**ATP1A2 ATPase, Na+/K+ transporting, alpha 2 polypeptide, Equus caballus**

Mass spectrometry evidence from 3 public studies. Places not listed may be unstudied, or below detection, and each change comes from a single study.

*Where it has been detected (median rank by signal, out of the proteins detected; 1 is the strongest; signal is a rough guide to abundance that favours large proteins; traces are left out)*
right ventricle: no. 540 of 4600 (1 study)
right atrium: no. 1100 of 3900 (2 studies, 480 to 1800)
left ventricle: no. 1100 of 3600 (2 studies, 490 to 1700)
left atrium: no. 1100 of 3100 (3 studies, 480 to 1500)